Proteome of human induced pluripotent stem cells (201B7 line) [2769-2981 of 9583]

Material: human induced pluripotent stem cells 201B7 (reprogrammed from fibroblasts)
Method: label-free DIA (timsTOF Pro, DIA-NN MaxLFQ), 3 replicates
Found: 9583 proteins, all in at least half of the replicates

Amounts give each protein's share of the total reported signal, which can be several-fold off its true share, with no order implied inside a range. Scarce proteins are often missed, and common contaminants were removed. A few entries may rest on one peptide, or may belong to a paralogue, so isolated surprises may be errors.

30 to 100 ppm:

| gene name | protein id | name |
| --- | --- | --- |
| ABHD12 | Q8N2K0 | Lysophosphatidylserine lipase ABHD12 |
| ACADVL | P49748 | Very long-chain specific acyl-CoA dehydrogenase, mitochondrial |
| ACP2 | P11117 | Lysosomal acid phosphatase |
| AFG2A | Q8NB90 | ATPase family gene 2 protein homolog A |
| AGPAT5 | Q9NUQ2 | 1-acyl-sn-glycerol-3-phosphate acyltransferase epsilon |
| AIMP2 | Q13155 | Aminoacyl tRNA synthase complex-interacting multifunctional protein 2 |
| ANKS1A | Q92625 | Ankyrin repeat and SAM domain-containing protein 1A |
| AP4B1 | Q9Y6B7 | AP-4 complex subunit beta-1 |
| ARFGEF3 | Q5TH69 | Brefeldin A-inhibited guanine nucleotide-exchange protein 3 |
| ARHGAP4 | P98171 | Rho GTPase-activating protein 4 |
| ARMCX3 | Q9UH62 | Armadillo repeat-containing X-linked protein 3 |
| ASDURF | L0R819 | ASNSD1 upstream open reading frame protein |
| ASF1A | Q9Y294 | Histone chaperone ASF1A |
| ASPSCR1 | Q9BZE9 | Tether containing UBX domain for GLUT4 |
| ATG4B | Q9Y4P1 | Cysteine protease ATG4B |
| ATP5IF1 | Q9UII2 | ATPase inhibitor, mitochondrial |
| BAG2 | O95816 | BAG family molecular chaperone regulator 2 |
| BRAT1 | Q6PJG6 | Integrator complex assembly factor BRAT1 |
| BRK1 | Q8WUW1 | Protein BRICK1 |
| BSG | P35613 | Basigin |
| BTAF1 | O14981 | TATA-binding protein-associated factor 172 |
| C19orf53 | Q9UNZ5 | Leydig cell tumor 10 kDa protein homolog |
| C9orf78 | Q9NZ63 | Splicing factor C9orf78 |
| CAST | P20810 | Calpastatin |
| CCS | O14618 | Copper chaperone for superoxide dismutase |
| CDC34 | P49427 | Ubiquitin-conjugating enzyme E2 R1 |
| CECR2 | Q9BXF3 | Chromatin remodeling regulator CECR2 |
| CEP43 | O95684 | Centrosomal protein 43 |
| CHD1L | Q86WJ1 | Chromodomain-helicase-DNA-binding protein 1-like |
| CHMP2B | Q9UQN3 | Charged multivesicular body protein 2b |
| CIAO1 | O76071 | Probable cytosolic iron-sulfur protein assembly protein CIAO1 |
| CNOT10 | Q9H9A5 | CCR4-NOT transcription complex subunit 10 |
| COL26A1 | Q96A83 | Collagen alpha-1(XXVI) chain |
| COLGALT1 | Q8NBJ5 | Procollagen galactosyltransferase 1 |
| COX7B | P24311 | Cytochrome c oxidase subunit 7B, mitochondrial |
| CPT2 | P23786 | Carnitine O-palmitoyltransferase 2, mitochondrial |
| CRK | P46108 | Adapter molecule crk |
| CTDP1 | Q9Y5B0 | RNA polymerase II subunit A C-terminal domain phosphatase |
| CYTH2 | Q99418 | Cytohesin-2 |
| DENND10 | Q8TCE6 | DENN domain-containing protein 10 |
| DHPS | P49366 | Deoxyhypusine synthase |
| DHTKD1 | Q96HY7 | 2-oxoadipate dehydrogenase complex component E1 |
| DNAH6 | Q9C0G6 | Dynein axonemal heavy chain 6 |
| DNAJC13 | O75165 | DnaJ homolog subfamily C member 13 |
| DOCK7 | Q96N67 | Dedicator of cytokinesis protein 7 |
| DPP4 | P27487 | Dipeptidyl peptidase 4 |
| DPYSL4 | O14531 | Dihydropyrimidinase-related protein 4 |
| EFHD2 | Q96C19 | EF-hand domain-containing protein D2 |
| EMC4 | Q5J8M3 | ER membrane protein complex subunit 4 |
| EMC7 | Q9NPA0 | Endoplasmic reticulum membrane protein complex subunit 7 |
| ERAP1 | Q9NZ08 | Endoplasmic reticulum aminopeptidase 1 |
| ERCC6L | Q2NKX8 | DNA excision repair protein ERCC-6-like |
| ESF1 | Q9H501 | ESF1 homolog |
| ETHE1 | O95571 | Persulfide dioxygenase ETHE1, mitochondrial |
| F8A1 | P23610 | 40-kDa huntingtin-associated protein |
| FNTA | P49354 | Protein farnesyltransferase/geranylgeranyltransferase type-1 subunit alpha |
| FRG1 | Q14331 | Protein FRG1 |
| FTSJ1 | Q9UET6 | tRNA (cytidine(32)/guanosine(34)-2'-O)-methyltransferase |
| GABPA | Q06546 | GA-binding protein alpha chain |
| GCLM | P48507 | Glutamate--cysteine ligase regulatory subunit |
| GEMIN8 | Q9NWZ8 | Gem-associated protein 8 |
| GGH | Q92820 | Gamma-glutamyl hydrolase |
| GINS1 | Q14691 | DNA replication complex GINS protein PSF1 |
| GLTP | Q9NZD2 | Glycolipid transfer protein |
| GNAI1 | P63096 | Guanine nucleotide-binding protein G(i) subunit alpha-1 |
| GNS | P15586 | N-acetylglucosamine-6-sulfatase |
| GPALPP1 | Q8IXQ4 | GPALPP motifs-containing protein 1 |
| GRB7 | Q14451 | Growth factor receptor-bound protein 7 |
| GTF2E2 | P29084 | Transcription initiation factor IIE subunit beta |
| HAGH | Q16775 | Hydroxyacylglutathione hydrolase, mitochondrial |
| HAUS6 | Q7Z4H7 | HAUS augmin-like complex subunit 6 |
| HDDC2 | Q7Z4H3 | 5'-deoxynucleotidase HDDC2 |
| HEATR6 | Q6AI08 | HEAT repeat-containing protein 6 |
| HIF1AN | Q9NWT6 | Hypoxia-inducible factor 1-alpha inhibitor |
| HINT2 | Q9BX68 | Adenosine 5'-monophosphoramidase HINT2 |
| HMGN5 | P82970 | High mobility group nucleosome-binding domain-containing protein 5 |
| HMOX2 | P30519 | Heme oxygenase 2 |
| HNRNPA1L2 | Q32P51 | Heterogeneous nuclear ribonucleoprotein A1-like 2 |
| HTRA2 | O43464 | Serine protease HTRA2, mitochondrial |
| HYPK | Q9NX55 | Huntingtin-interacting protein K |
| IFT25 | Q9Y547 | Intraflagellar transport protein 25 homolog |
| IGBP1 | P78318 | Immunoglobulin-binding protein 1 |
| IGSF1 | Q8N6C5 | Immunoglobulin superfamily member 1 |
| IVNS1ABP | Q9Y6Y0 | Influenza virus NS1A-binding protein |
| JAGN1 | Q8N5M9 | Protein jagunal homolog 1 |
| JAK1 | P23458 | Tyrosine-protein kinase JAK1 |
| KLHL4 | Q9C0H6 | Kelch-like protein 4 |
| LAMB1 | P07942 | Laminin subunit beta-1 |
| LGALSL | Q3ZCW2 | Galectin-related protein |
| LIMS1 | P48059 | LIM and senescent cell antigen-like-containing domain protein 1 |
| LZIC | Q8WZA0 | Protein LZIC |
| LZTFL1 | Q9NQ48 | Leucine zipper transcription factor-like protein 1 |
| MAD1L1 | Q9Y6D9 | Mitotic spindle assembly checkpoint protein MAD1 |
| MAD2L1BP | Q15013 | MAD2L1-binding protein |
| MANBA | O00462 | Beta-mannosidase |
| MAP2K6 | P52564 | Dual specificity mitogen-activated protein kinase kinase 6 |
| MB21D2 | Q8IYB1 | Nucleotidyltransferase MB21D2 |
| MID1 | O15344 | E3 ubiquitin-protein ligase Midline-1 |
| MIER1 | Q8N108 | Mesoderm induction early response protein 1 |
| MRPL13 | Q9BYD1 | Large ribosomal subunit protein uL13m |
| MRPL44 | Q9H9J2 | Large ribosomal subunit protein mL44 |
| MSI2 | Q96DH6 | RNA-binding protein Musashi homolog 2 |
| MTOR | P42345 | Serine/threonine-protein kinase mTOR |
| MTPAP | Q9NVV4 | Poly(A) RNA polymerase, mitochondrial |
| MYO1E | Q12965 | Unconventional myosin-Ie |
| NBN | O60934 | Nibrin |
| NDUFAF3 | Q9BU61 | NADH dehydrogenase [ubiquinone] 1 alpha subcomplex assembly factor 3 |
| NDUFB1 | O75438 | NADH dehydrogenase [ubiquinone] 1 beta subcomplex subunit 1 |
| NECAP1 | Q8NC96 | Adaptin ear-binding coat-associated protein 1 |
| NEDD4L | Q96PU5 | E3 ubiquitin-protein ligase NEDD4-like |
| NF1 | P21359 | Neurofibromin |
| NIT1 | Q86X76 | Deaminated glutathione amidase |
| NOL4 | O94818 | Nucleolar protein 4 |
| NOL7 | Q9UMY1 | U3 small nucleolar RNA-associated protein NOL7 |
| NOP14 | P78316 | Nucleolar protein 14 |
| NR2C1 | P13056 | Nuclear receptor subfamily 2 group C member 1 |
| NT5C2 | P49902 | Cytosolic purine 5'-nucleotidase |
| NUF2 | Q9BZD4 | Kinetochore protein Nuf2 |
| NUMB | P49757 | Protein numb homolog |
| NUSAP1 | Q9BXS6 | Nucleolar and spindle-associated protein 1 |
| ODR4 | Q5SWX8 | Protein odr-4 homolog |
| OIP5 | O43482 | Protein Mis18-beta |
| OSGEP | Q9NPF4 | tRNA N6-adenosine threonylcarbamoyltransferase |
| OXA1L | Q15070 | Mitochondrial inner membrane protein OXA1L |
| PACSIN3 | Q9UKS6 | Protein kinase C and casein kinase substrate in neurons protein 3 |
| PASK | Q96RG2 | PAS domain-containing serine/threonine-protein kinase |
| PCBD1 | P61457 | Pterin-4-alpha-carbinolamine dehydratase |
| PDE5A | O76074 | cGMP-specific 3',5'-cyclic phosphodiesterase |
| PDLIM4 | P50479 | PDZ and LIM domain protein 4 |
| PDPR | Q8NCN5 | Pyruvate dehydrogenase phosphatase regulatory subunit, mitochondrial |
| PHF23 | Q9BUL5 | PHD finger protein 23 |
| PIGT | Q969N2 | GPI-anchor transamidase component PIGT |
| PIP4K2C | Q8TBX8 | Phosphatidylinositol 5-phosphate 4-kinase type-2 gamma |
| PLPBP | O94903 | Pyridoxal phosphate homeostasis protein |
| PNPLA6 | Q8IY17 | Patatin-like phospholipase domain-containing protein 6 |
| POFUT1 | Q9H488 | GDP-fucose protein O-fucosyltransferase 1 |
| POLDIP3 | Q9BY77 | Polymerase delta-interacting protein 3 |
| POLR1A | O95602 | DNA-directed RNA polymerase I subunit RPA1 |
| POLR1B | Q9H9Y6 | DNA-directed RNA polymerase I subunit RPA2 |
| POLR1E | Q9GZS1 | DNA-directed RNA polymerase I subunit RPA49 |
| PPAN | Q9NQ55 | Suppressor of SWI4 1 homolog |
| PPWD1 | Q96BP3 | Peptidylprolyl isomerase domain and WD repeat-containing protein 1 |
| PRKAR2A | P13861 | cAMP-dependent protein kinase type II-alpha regulatory subunit |
| PRUNE1 | Q86TP1 | Exopolyphosphatase PRUNE1 |
| PTPN23 | Q9H3S7 | Tyrosine-protein phosphatase non-receptor type 23 |
| PTTG1 | O95997 | Securin |
| RAB1A | P62820 | Ras-related protein Rab-1A |
| RAB4A | P20338 | Ras-related protein Rab-4A |
| RABIF | P47224 | Guanine nucleotide exchange factor MSS4 |
| RBBP5 | Q15291 | Retinoblastoma-binding protein 5 |
| RBM47 | A0AV96 | RNA-binding protein 47 |
| RHOC | P08134 | Rho-related GTP-binding protein RhoC |
| RHOT1 | Q8IXI2 | Mitochondrial Rho GTPase 1 |
| RNF138 | Q8WVD3 | E3 ubiquitin-protein ligase RNF138 |
| RNF214 | Q8ND24 | RING finger protein 214 |
| RP2 | O75695 | Protein XRP2 |
| RPL36AL | Q969Q0 | Ribosomal protein eL42-like |
| RPS6KA1 | Q15418 | Ribosomal protein S6 kinase alpha-1 |
| RTKN | Q9BST9 | Rhotekin |
| SAAL1 | Q96ER3 | Protein SAAL1 |
| SBNO1 | A3KN83 | Protein strawberry notch homolog 1 |
| SDCBP | O00560 | Syntenin-1 |
| SH3BP1 | Q9Y3L3 | SH3 domain-binding protein 1 |
| SH3GLB2 | Q9NR46 | Endophilin-B2 |
| SKA2 | Q8WVK7 | Spindle and kinetochore-associated protein 2 |
| SLC25A21 | Q9BQT8 | Mitochondrial 2-oxodicarboxylate carrier |
| SLC35B2 | Q8TB61 | Adenosine 3'-phospho 5'-phosphosulfate transporter 1 |
| SLC39A7 | Q92504 | Zinc transporter SLC39A7 |
| SLC5A6 | Q9Y289 | Sodium-dependent multivitamin transporter |
| SLC6A6 | P31641 | Sodium- and chloride-dependent taurine transporter |
| SMC6 | Q96SB8 | Structural maintenance of chromosomes protein 6 |
| SNRNP27 | Q8WVK2 | U4/U6.U5 small nuclear ribonucleoprotein 27 kDa protein |
| SORT1 | Q99523 | Sortilin |
| SPART | Q8N0X7 | Spartin |
| SPC25 | Q9HBM1 | Kinetochore protein Spc25 |
| SRPRA | P08240 | Signal recognition particle receptor subunit alpha |
| SRSF4 | Q08170 | Serine/arginine-rich splicing factor 4 |
| STRIP1 | Q5VSL9 | Striatin-interacting protein 1 |
| SUGT1 | Q9Y2Z0 | Protein SGT1 homolog |
| SUZ12 | Q15022 | Polycomb protein SUZ12 |
| SWAP70 | Q9UH65 | Switch-associated protein 70 |
| TBPL1 | P62380 | TATA box-binding protein-like 1 |
| TDP1 | Q9NUW8 | Tyrosyl-DNA phosphodiesterase 1 |
| TDRP | Q86YL5 | Testis development-related protein |
| TFIP11 | Q9UBB9 | Tuftelin-interacting protein 11 |
| TMBIM6 | P55061 | Bax inhibitor 1 |
| TMED2 | Q15363 | Transmembrane emp24 domain-containing protein 2 |
| TMED3 | Q9Y3Q3 | Transmembrane emp24 domain-containing protein 3 |
| TMED5 | Q9Y3A6 | Transmembrane emp24 domain-containing protein 5 |
| TMEM30A | Q9NV96 | Cell cycle control protein 50A |
| TMX3 | Q96JJ7 | Protein disulfide-isomerase TMX3 |
| TOMM20 | Q15388 | Mitochondrial import receptor subunit TOM20 homolog |
| TP53I11 | O14683 | Tumor protein p53-inducible protein 11 |
| TRIP10 | Q15642 | Cdc42-interacting protein 4 |
| TRMT6 | Q9UJA5 | tRNA (adenine(58)-N(1))-methyltransferase non-catalytic subunit TRM6 |
| TSPO | P30536 | Translocator protein |
| TTF2 | Q9UNY4 | Transcription termination factor 2 |
| TUBGCP2 | Q9BSJ2 | Gamma-tubulin complex component 2 |
| TXLNA | P40222 | Alpha-taxilin |
| UGT8 | Q16880 | 2-hydroxyacylsphingosine 1-beta-galactosyltransferase |
| USP22 | Q9UPT9 | Ubiquitin carboxyl-terminal hydrolase 22 |
| UXT | Q9UBK9 | Protein UXT |
| VPS53 | Q5VIR6 | Vacuolar protein sorting-associated protein 53 homolog |
| WASF2 | Q9Y6W5 | Actin-binding protein WASF2 |
| WDR6 | Q9NNW5 | tRNA (34-2'-O)-methyltransferase regulator WDR6 |
| WTAP | Q15007 | Pre-mRNA-splicing regulator WTAP |
| YES1 | P07947 | Tyrosine-protein kinase Yes |
| YY1 | P25490 | Transcriptional repressor protein YY1 |
| ZC3H7B | Q9UGR2 | Zinc finger CCCH domain-containing protein 7B |
| ZFPL1 | O95159 | Zinc finger protein-like 1 |
| ZIC4 | Q8N9L1 | Zinc finger protein ZIC 4 |
| ZNF217 | O75362 | Zinc finger protein 217 |
| ZNF687 | Q8N1G0 | Zinc finger protein 687 |